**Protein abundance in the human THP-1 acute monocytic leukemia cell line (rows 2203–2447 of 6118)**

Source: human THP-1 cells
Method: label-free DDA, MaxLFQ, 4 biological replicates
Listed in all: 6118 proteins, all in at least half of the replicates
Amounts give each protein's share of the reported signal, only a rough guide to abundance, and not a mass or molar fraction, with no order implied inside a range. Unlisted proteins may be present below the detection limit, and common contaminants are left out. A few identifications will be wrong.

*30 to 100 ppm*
ATP-binding cassette sub-family F member 3 (ABCF3); Abl interactor 1 (ABI1); 3-ketoacyl-CoA thiolase, peroxisomal (ACAA1); Arf-GAP with coiled-coil, ANK repeat and PH domain-containing protein 2 (ACAP2); Acyl-coenzyme A thioesterase 2, mitochondrial (ACOT2); Aminoacylase-1 (ACY1); Alpha-adducin (ADD1); Arf-GAP domain and FG repeat-containing protein 1 (AGFG1); Acylglycerol kinase, mitochondrial (AGK); Allograft inflammatory factor 1 (AIF1); Adenylate kinase isoenzyme 1 (AK1); A-kinase anchor protein 9 (AKAP9); Anaphase-promoting complex subunit 1 (ANAPC1); Anillin (ANLN); Amyloid beta precursor like protein 2 (APLP2); Rho guanine nucleotide exchange factor 7 (ARHGEF7); Set1/Ash2 histone methyltransferase complex subunit ASH2 (ASH2L).
Outer mitochondrial transmembrane helix translocase (ATAD1); Atlastin-2 (ATL2); V-type proton ATPase 116 kDa subunit a 1 (ATP6V0A1); V-type proton ATPase 116 kDa subunit a 2 (ATP6V0A2); V-type proton ATPase subunit H (ATP6V1H); Dual E2 ubiquitin-conjugating enzyme/E3 ubiquitin-protein ligase BIRC6 (BIRC6); Bromodomain-containing protein 3 (BRD3); BRI3-binding protein (BRI3BP); Calcium/calmodulin-dependent protein kinase type 1 (CAMK1); Calcium/calmodulin-dependent protein kinase type II subunit delta (CAMK2D); Calpastatin (CAST); Coiled-coil domain-containing protein 22 (CCDC22); Translation initiation factor eIF2 assembly protein (CDC123); CDKN2A-interacting protein (CDKN2AIP); Complement factor D (CFD); Chromatin assembly factor 1 subunit A (CHAF1A); Chromodomain-helicase-DNA-binding protein 1 (CHD1).
Cold-inducible RNA-binding protein (CIRBP); Cytoskeleton-associated protein 4 (CKAP4); C-type lectin domain family 11 member A (CLEC11A); Putative lipid scramblase CLPTM1 (CLPTM1); Cytochrome c oxidase assembly factor 7 (COA7); Coilin (COIL); Protein CREG1 (CREG1); Rootletin (CROCC); Beta/gamma crystallin domain-containing protein 1 (CRYBG1); Cleavage stimulation factor subunit 3 (CSTF3); RNA polymerase II subunit A C-terminal domain phosphatase (CTDP1); CTD small phosphatase-like protein 2 (CTDSPL2); Homeobox protein cut-like 1 (CUX1); Cytochrome b5 (CYB5A); Cytochrome b-245 light chain (CYBA); Death-associated protein 1 (DAP); Lariat debranching enzyme (DBR1).
DDB1- and CUL4-associated factor 7 (DCAF7); Probable ATP-dependent RNA helicase DDX52 (DDX52); ATP-dependent RNA helicase DDX54 (DDX54); Deoxyribose-phosphate aldolase (DERA); D-glutamate cyclase, mitochondrial (DGLUCY); ATP-dependent RNA helicase DHX29 (DHX29); DnaJ homolog subfamily B member 12 (DNAJB12); DnaJ homolog subfamily C member 1 (DNAJC1); DnaJ homolog subfamily C member 5 (DNAJC5); 5-hydroxymethyl-dUMP N-hydrolase (DNPH1); Deoxyhypusine hydroxylase (DOHH); Dr1-associated corepressor (DRAP1); tRNA-dihydrouridine(47) synthase [NAD(P)(+)]-like (DUS3L); Dual specificity protein phosphatase 3 (DUSP3); 3-beta-hydroxysteroid-Delta(8),Delta(7)-isomerase (EBP); ER degradation-enhancing alpha-mannosidase-like protein 3 (EDEM3); Engulfment and cell motility protein 2 (ELMO2).
Echinoderm microtubule-associated protein-like 4 (EML4); Enolase-phosphatase E1 (ENOPH1); Endoplasmic reticulum-Golgi intermediate compartment protein 3 (ERGIC3); ESF1 homolog (ESF1); Transcription factor ETV6 (ETV6); Exocyst complex component 2 (EXOC2); Exocyst complex component 3 (EXOC3); Exosome complex component RRP41 (EXOSC4); Protein farnesyltransferase/geranylgeranyltransferase type-1 subunit alpha (FNTA); H/ACA ribonucleoprotein complex subunit 1 (GAR1); Glucose-induced degradation protein 8 homolog (GID8); Glomulin (GLMN); Guanine nucleotide-binding protein subunit alpha-13 (GNA13); Guanine nucleotide-binding protein G(I)/G(S)/G(T) subunit beta-2 (GNB2); Guanine nucleotide-binding protein-like 1 (GNL1); GRIP1-associated protein 1 (GRIPAP1); Transcription initiation factor IIB (GTF2B).
Glycogenin-1 (GYG1); GDH/6PGL endoplasmic bifunctional protein (H6PD); Haloacid dehalogenase-like hydrolase domain-containing protein 2 (HDHD2); E3 ubiquitin-protein ligase HECTD1 (HECTD1); Adenosine 5'-monophosphoramidase HINT2 (HINT2); Porphobilinogen deaminase (HMBS); Hyaluronan mediated motility receptor (HMMR); Hsp70-binding protein 1 (HSPBP1); Inverted formin-2 (INF2); Interferon regulatory factor 8 (IRF8); Pre-mRNA-splicing factor ISY1 homolog (ISY1); Kinesin-like protein KIF22 (KIF22); Chromosome-associated kinesin KIF4A (KIF4A); Kinetochore-associated protein 1 (KNTC1); Ragulator complex protein LAMTOR1 (LAMTOR1); Ribosomal biogenesis protein LAS1L (LAS1L); RNA polymerase-associated protein LEO1 (LEO1).
Galectin-3 (LGALS3); Lipopolysaccharide-responsive and beige-like anchor protein (LRBA); Protein LSM12 (LSM12); U6 snRNA-associated Sm-like protein LSm3 (LSM3); U6 snRNA-associated Sm-like protein LSm7 (LSM7); Putative RNA-binding protein Luc7-like 1 (LUC7L); Lysosomal-trafficking regulator (LYST); Melanoma-associated antigen D2 (MAGED2); MAP kinase-activated protein kinase 2 (MAPKAPK2); Methyl-CpG-binding domain protein 3 (MBD3); Multiple coagulation factor deficiency protein 2 (MCFD2); 7SK snRNA methylphosphate capping enzyme (MEPCE); Microfibrillar-associated protein 1 (MFAP1); Protein MIX23 (MIX23); MOB kinase activator 1A (MOB1A); ATPase MORC2 (MORC2); Large ribosomal subunit protein uL1m (MRPL1).
Large ribosomal subunit protein mL39 (MRPL39); Small ribosomal subunit protein mS23 (MRPS23); Small ribosomal subunit protein mS31 (MRPS31); Protein misato homolog 1 (MSTO1); Cytochrome c oxidase subunit 3 (MT-CO3); Major vault protein (MVP); MYG1 exonuclease (MYG1); Condensin-2 complex subunit G2 (NCAPG2); Nuclear distribution protein nudE homolog 1 (NDE1); NADH dehydrogenase [ubiquinone] 1 alpha subcomplex subunit 13 (NDUFA13); NADH dehydrogenase [ubiquinone] 1 beta subcomplex subunit 11, mitochondrial (NDUFB11); NADH dehydrogenase [ubiquinone] flavoprotein 2, mitochondrial (NDUFV2); NEDD8 ubiquitin like modifier (NEDD8); Negative elongation factor A (NELFA); Negative elongation factor C/D (NELFCD); H/ACA ribonucleoprotein complex subunit 2 (NHP2); Protein NipSnap homolog 1 (NIPSNAP1).
Protein NipSnap homolog 3A (NIPSNAP3A); Nischarin (NISCH); NAD(P)H dehydrogenase [quinone] 1 (NQO1); Cytosolic Fe-S cluster assembly factor NUBP2 (NUBP2); Oxidized purine nucleoside triphosphate hydrolase (NUDT1); Nucleoporin NUP35 (NUP35); Nuclear valosin-containing protein-like (NVL); Prolyl 3-hydroxylase OGFOD1 (OGFOD1); Polyadenylate-binding protein-interacting protein 1 (PAIP1); Programmed cell death protein 10 (PDCD10); Peroxisomal biogenesis factor 19 (PEX19/DCAF8); Membrane-associated progesterone receptor component 2 (PGRMC2); PHD and RING finger domain-containing protein 1 (PHRF1); Phosphoinositide 3-kinase adapter protein 1 (PIK3AP1); Urokinase plasminogen activator surface receptor (PLAUR); 1-phosphatidylinositol 4,5-bisphosphate phosphodiesterase beta-2 (PLCB2); 1-phosphatidylinositol 4,5-bisphosphate phosphodiesterase gamma-1 (PLCG1).
DNA polymerase epsilon catalytic subunit A (POLE); DNA-directed RNA polymerase I subunit RPA2 (POLR1B); DNA-directed RNA polymerases I, II, and III subunit RPABC1 (POLR2E); Suppressor of SWI4 1 homolog (PPAN); Protein phosphatase 1A (PPM1A); Serine/threonine-protein phosphatase PP1-beta catalytic subunit (PPP1CB); PML-RARA-regulated adapter molecule 1 (PRAM1); Phosphatidylinositol 3,4,5-trisphosphate-dependent Rac exchanger 1 protein (PREX1); DNA primase small subunit (PRIM1); Interferon-inducible double-stranded RNA-dependent protein kinase activator A (PRKRA); Pre-mRNA-splicing factor 38A (PRPF38A); Pre-mRNA-splicing factor 38B (PRPF38B); Proteasome subunit beta type-5 (PSMB5); Proteasome activator complex subunit 4 (PSME4); Polypyrimidine tract-binding protein 3 (PTBP3); Putative peptidyl-tRNA hydrolase PTRHD1 (PTRHD1); Transcriptional regulator QRICH1 (QRICH1).
Ras-related protein Rab-31 (RAB31); Geranylgeranyl transferase type-2 subunit alpha (RABGGTA); Ran-binding protein 3 (RANBP3); Ran-binding protein 9 (RANBP9); RNA-binding protein 34 (RBM34); Protein RER1 (RER1); Chaperone Ric-8A (RIC8A); E3 ubiquitin-protein ligase RING1 (RING1); Non-secretory ribonuclease (RNASE2); Ribosomal protein uL30-like (RPL7L1); Regulation of nuclear pre-mRNA domain-containing protein 1A (RPRD1A); Regulation of nuclear pre-mRNA domain-containing protein 2 (RPRD2); Ribosomal RNA-processing protein 7 homolog A (RRP7A); U3 small nucleolar RNA-interacting protein 2 (RRP9); Replication termination factor 2 (RTF2); Secretory carrier-associated membrane protein 1 (SCAMP1); Retinoid-inducible serine carboxypeptidase (SCPEP1).
Protein SDA1 homolog (SDAD1); Actin-histidine N-methyltransferase (SETD3); SH3 domain-containing kinase-binding protein 1 (SH3KBP1); Tyrosine-protein phosphatase non-receptor type substrate 1 (SIRPA); Mitochondrial thiamine pyrophosphate carrier (SLC25A19); Synaptosomal-associated protein 23 (SNAP23); Msx2-interacting protein (SPEN); Mitochondrial inner membrane m-AAA protease component paraplegin (SPG7); Sequestosome-1 (SQSTM1); Translocon-associated protein subunit gamma (SSR3); Cohesin subunit SA-1 (STAG1); Signal transducer and activator of transcription 2 (STAT2); Signal transducer and activator of transcription 6 (STAT6); Stimulator of interferon genes protein (STING1); Syntaxin-binding protein 3 (STXBP3); SURP and G-patch domain-containing protein 2 (SUGP2); ATP-dependent RNA helicase SUPV3L1, mitochondrial (SUPV3L1).
Synaptophysin-like protein 1 (SYPL1); tRNA (guanosine(18)-2'-O)-methyltransferase TARBP1 (TARBP1); Serine/threonine-protein kinase TBK1 (TBK1); Testis-expressed protein 10 (TEX10); Tuftelin-interacting protein 11 (TFIP11); Thymocyte nuclear protein 1 (THYN1); Protein timeless homolog (TIMELESS); Mitochondrial import inner membrane translocase subunit Tim13 (TIMM13); Mitochondrial import inner membrane translocase subunit Tim9 (TIMM9); Transmembrane emp24 domain-containing protein 4 (TMED4); Transmembrane protein 214 (TMEM214); Thioredoxin-related transmembrane protein 2 (TMX2); Tumor necrosis factor alpha-induced protein 8 (TNFAIP8); Trafficking protein particle complex subunit 8 (TRAPPC8); Pachytene checkpoint protein 2 homolog (TRIP13); tRNA (uracil-5-)-methyltransferase homolog A (TRMT2A); tRNA (adenine(58)-N(1))-methyltransferase non-catalytic subunit TRM6 (TRMT6).
CCA tRNA nucleotidyltransferase 1, mitochondrial (TRNT1); Tetratricopeptide repeat protein 4 (TTC4); Tubulin alpha-1C chain (TUBA1C); Thioredoxin, mitochondrial (TXN2); Ubiquitin-associated protein 2 (UBAP2); Ubiquitin conjugation factor E4 A (UBE4A); UBX domain-containing protein 4 (UBXN4); Ubiquitin recognition factor in ER-associated degradation protein 1 (UFD1); UDP-glucose 6-dehydrogenase (UGDH); Ubiquitin carboxyl-terminal hydrolase 19 (USP19); U3 small nucleolar RNA-associated protein 15 homolog (UTP15); U3 small nucleolar RNA-associated protein 18 homolog (UTP18); Deubiquitinating protein VCPIP1 (VCPIP1); WASH complex subunit 2A (WASHC2A); WD repeat-containing protein 5 (WDR5); WAS/WASL-interacting protein family member 1 (WIPF1); Pre-mRNA-splicing regulator WTAP (WTAP).
Synaptobrevin homolog YKT6 (YKT6); ATP-dependent zinc metalloprotease YME1L1 (YME1L1); YTH domain-containing protein 1 (YTHDC1); Zinc finger CCCH domain-containing protein 14 (ZC3H14); Zinc finger CCCH domain-containing protein 18 (ZC3H18); Zinc finger CCHC domain-containing protein 8 (ZCCHC8); MYND-type zinc finger-containing chromatin reader ZMYND8 (ZMYND8).